**Homo sapiens Prolargin (PRELP) [P51888] (entries 1 to 169 of 338)**

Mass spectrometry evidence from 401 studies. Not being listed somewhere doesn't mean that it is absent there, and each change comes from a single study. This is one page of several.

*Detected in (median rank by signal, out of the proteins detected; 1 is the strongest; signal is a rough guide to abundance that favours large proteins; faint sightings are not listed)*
* cartilage | rank 1 of 620 (1 study)
* muscle-tendon tissue | rank 7 of 3000 (1 study)
* outer annulus fibrosus | rank 5 of 1500 (1 study)
* aortic valve | rank 8 of 3800 (1 study)
* thoracic aorta | rank 14 of 6800 (1 study)
* annulus fibrosus | rank 2 of 100 (1 study)
* intervertebral disc | rank 8 of 750 (2 studies, 3 to 12)
* inner annulus fibrosus | rank 10 of 970 (1 study)
* mitral valve | rank 16 of 1900 (2 studies, 6 to 25)
* articular cartilage | rank 9 of 630 (3 studies, 3 to 9)
* nucleus pulposus | rank 8 of 450 (2 studies, 4 to 12)
* NP/inner annulus fibrosus | rank 12 of 990 (1 study)
* palmar fascia | rank 5 of 160 (1 study)
* intervertebral disc (Homo sapiens with Mycobacterium tuberculosis) | rank 20 of 1400 (1 study)
* dermis | rank 26 of 1800 (2 studies, 23 to 28)
* articular cartilage deep zone | rank 7 of 99 (1 study)
* articular cartilage middle zone | rank 8 of 110 (1 study)
* pancreatic tumor stroma | rank 34 of 1900 (1 study)
* synovial membrane | rank 65 of 7000 (1 study)
* iris | rank 42 of 2800 (1 study)
* peripheral nerve | rank 17 of 450 (1 study)
* uterosacral ligament | rank 24 of 870 (1 study)
* temporal artery | rank 53 of 4200 (1 study)
* carotid artery | rank 32 of 1200 (2 studies, 7 to 57)
* skin dermal-epidermal junction | rank 29 of 920 (1 study)
* pancreatic tumor | rank 74 of 5100 (4 studies, 67 to 78)
* carotid atherosclerotic plaque | rank 58 of 3000 (2 studies, 26 to 89)
* ovary | rank 50 of 2300 (1 study)
* skin | rank 49 of 1800 (15 studies, middle half 31 to 95)
* coronary artery | rank 35 of 880 (1 study)
* pancreatic stroma | rank 53 of 2000 (1 study)
* femoral artery | rank 73 of 3600 (1 study)
* sural nerve | rank 38 of 920 (1 study)
* trigeminal ganglion | rank 61 of 2300 (1 study)
* infrarenal aorta | rank 62 of 2300 (1 study)
* articular cartilage superficial zone | rank 15 of 120 (1 study)
* lens capsule | rank 36 of 680 (2 studies, 25 to 46)
* abdominal aorta | rank 34 of 600 (1 study)
* subcutaneous adipose tissue | rank 84 of 3100 (4 studies, 31 to 130)
* thyroid gland | rank 96 of 4000 (3 studies, 64 to 97)
* amnion | rank 71 of 2100 (1 study)
* outer foreskin | rank 38 of 600 (1 study)
* visceral adipose tissue | rank 75 of 2300 (3 studies, 57 to 170)
* liver metastasis | rank 140 of 7000 (1 study)
* epiretinal membrane | rank 56 of 1200 (1 study)
* right atrial appendage | rank 110 of 3900 (1 study)
* craniopharyngioma | rank 110 of 3600 (1 study)
* mammary gland | rank 56 of 950 (1 study)
* prostate | rank 98 of 2500 (5 studies, 84 to 1400)
* meninges | rank 100 of 2800 (2 studies, 15 to 190)
* lung | rank 110 of 3100 (11 studies, middle half 55 to 260)
* paraganglioma | rank 120 of 3500 (1 study)
* intracranial artery | rank 42 of 420 (1 study)
* breast | rank 98 of 2300 (6 studies, 30 to 200)
* anus | rank 120 of 2600 (1 study)
* sonicate fluid | rank 120 of 2700 (1 study)
* inner foreskin | rank 56 of 580 (1 study)
* seminal vesicle | rank 100 of 1800 (1 study)
* colon submucosa/wall | rank 130 of 3000 (1 study)
* occipital artery | rank 160 of 4200 (1 study)
* bile duct | rank 130 of 2800 (2 studies, 45 to 210)
* adrenal gland | rank 200 of 6300 (3 studies, 170 to 630)
* anterior lens capsule | rank 190 of 5500 (1 study)
* lymph node | rank 120 of 2000 (1 study)
* meningioma | rank 88 of 1100 (3 studies, 82 to 230)
* pancreatic neuroendocrine neoplasm | rank 230 of 7000 (1 study)
* skull bone marrow | rank 190 of 4300 (1 study)
* interventricular septum | rank 210 of 5400 (1 study)
* melanoma | rank 220 of 6100 (2 studies, 210 to 240)
* arterial media | rank 75 of 670 (1 study)
* left atrial appendage | rank 140 of 2200 (1 study)
* lung adenocarcinoma | rank 220 of 4800 (2 studies, 81 to 360)
* appendix | rank 150 of 2000 (1 study)
* lung tumor | rank 230 of 4700 (5 studies, 180 to 520)
* adrenal medulla | rank 160 of 2400 (1 study)
* gingiva | rank 130 of 1400 (1 study)
* vestibular schwannoma | rank 78 of 530 (1 study)
* tonsil | rank 200 of 3600 (2 studies, 160 to 250)
* umbilical artery | rank 81 of 500 (1 study)
* breast tumor | rank 220 of 2900 (7 studies, 42 to 360)
* left atrium | rank 300 of 5300 (1 study)
* oral squamous cell carcinoma | rank 290 of 4600 (1 study)
* placental villi (Homo sapiens with Zika virus) | rank 250 of 3200 (1 study)
* thyroid | rank 200 of 1900 (3 studies, 120 to 360)
* alveolar type 2 epithelial cells | rank 230 of 2600 (1 study)
* right atrium | rank 330 of 5200 (2 studies, 310 to 340)
* articular chondrocytes | rank 390 of 7200 (1 study)
* colon | rank 310 of 4300 (8 studies, middle half 180 to 690)
* medulloblastoma tumor | rank 430 of 8300 (1 study)
* fibroblastic foci | rank 210 of 2000 (2 studies, 210 to 220)
* lung fibroblasts on scaffold | rank 95 of 390 (1 study)
* placental villi | rank 280 of 3200 (1 study)
* colon mucosa | rank 300 of 3700 (4 studies, 200 to 340)
* spleen | rank 280 of 3200 (1 study)
* kidney | rank 270 of 3000 (9 studies, middle half 230 to 330)
* olfactory mucosa | rank 300 of 3300 (1 study)
* medulloblastoma | rank 460 of 7700 (2 studies, 420 to 500)
* left ventricle | rank 380 of 5000 (5 studies, 230 to 600)
* melanoma tumor | rank 290 of 2700 (1 study)
* metastatic pancreatic ductal adenocarcinoma tumor | rank 470 of 7000 (1 study)
* dental pulp | rank 170 of 870 (1 study)
* breast lobules | rank 170 of 900 (1 study)
* cartilage chondrocytes | rank 320 of 3100 (1 study)
* mature scar | rank 220 of 1400 (1 study)
* left ventricle myocardium | rank 310 of 2700 (3 studies, 31 to 910)
* kidney cortex | rank 410 of 4600 (2 studies, 400 to 420)
* nasal mucosa | rank 320 of 2400 (2 studies, 140 to 490)
* kidney tubulointerstitium | rank 530 of 6800 (1 study)
* exocrine pancreas parenchyma | rank 320 of 2500 (1 study)
* peritoneum | rank 120 of 320 (1 study)
* aqueous humor | rank 180 of 740 (6 studies, 160 to 260)
* ovarian carcinoma | rank 460 of 4400 (1 study)
* pancreatic tumor epithelium | rank 390 of 3200 (1 study)
* tumor | rank 580 of 6200 (1 study)
* gastric tumor stroma | rank 290 of 1500 (1 study)
* urinary bladder | rank 460 of 3100 (2 studies, 150 to 770)
* vitreous humor | rank 210 of 600 (4 studies, 190 to 390)
* heart left ventricle | rank 500 of 3100 (5 studies, 320 to 1100)
* head and neck squamous cell carcinoma tumor | rank 900 of 9200 (1 study)
* transplanted colon organoids | rank 670 of 4700 (1 study)
* teratoma | rank 580 of 3400 (1 study)
* ovarian tumor | rank 870 of 7300 (3 studies, 430 to 1300)
* epidermis of skin equivalent | rank 620 of 3700 (1 study)
* lung alveoli | rank 430 of 1700 (1 study)
* myocardium | rank 570 of 2800 (1 study)
* liver | rank 750 of 4800 (18 studies, middle half 470 to 1000)
* skeletal muscle | rank 510 of 2100 (16 studies, middle half 350 to 760)
* colorectal tumor | rank 730 of 4000 (5 studies, 540 to 2300)
* cerebral arteries | rank 240 of 430 (1 study)
* skull | rank 750 of 4200 (2 studies, 130 to 1400)
* pancreas | rank 690 of 3600 (6 studies, 220 to 1600)
* heart | rank 610 of 2800 (5 studies, 170 to 800)
* vertebral bone marrow | rank 330 of 760 (1 study)
* oral squamous cell carcinoma tissue | rank 500 of 1700 (1 study)
* type 2 skeletal muscle fibers | rank 540 of 1900 (1 study)
* right ventricle myocardium | rank 650 of 2600 (1 study)
* kidney tubules | rank 900 of 5000 (1 study)
* vertebral bone | rank 240 of 360 (1 study)
* pheochromocytoma cells | rank 780 of 3600 (1 study)
* cerebrospinal fluid | rank 380 of 780 (19 studies, middle half 300 to 420)
* endometrium | rank 850 of 4000 (1 study)
* gastric tumor tissue immune cells | rank 550 of 1600 (1 study)
* intestine | rank 680 of 2400 (2 studies, 350 to 1000)
* pancreatic islets | rank 1200 of 6900 (1 study)
* jejunal mucosa | rank 1200 of 6400 (1 study)
* premotor cortex | rank 900 of 3700 (1 study)
* epidermis | rank 760 of 2600 (1 study)
* exocrine pancreas | rank 1200 of 6700 (1 study)
* dermal interstitial fluid | rank 540 of 1300 (1 study)
* lymph node perfusate | rank 600 of 1500 (1 study)
* urine | rank 760 of 2200 (3 studies, 630 to 920)
* soleus muscle | rank 1100 of 4700 (2 studies, 580 to 1600)
* frontal cortex | rank 970 of 3300 (5 studies, 770 to 2700)
* pleura | rank 1300 of 5500 (1 study)
* vertebra bone marrow | rank 1300 of 5400 (1 study)
* rectal cancer | rank 1100 of 4000 (1 study)
* esophagus | rank 1300 of 5800 (3 studies, 400 to 1900)
* skeletal muscle fibers | rank 820 of 2200 (5 studies, 680 to 1200)
* cerebellum | rank 1000 of 3500 (2 studies, 980 to 1100)
* testis | rank 790 of 2000 (1 study)
* alveoli | rank 660 of 1400 (1 study)
* semen | rank 480 of 720 (1 study)
* midbrain organoids | rank 1400 of 6300 (1 study)
* vertebra | rank 1400 of 5700 (1 study)
* type 1 skeletal muscle fibers | rank 820 of 1900 (1 study)
* glioblastoma | rank 950 of 2300 (3 studies, 940 to 1300)
* Merkel cell carcinoma xenograft tumor (Homo sapiens with Mus musculus) | rank 2100 of 11000 (1 study)
* amygdala | rank 830 of 1700 (1 study)
* retinal pigment epithelium | rank 1700 of 7100 (1 study)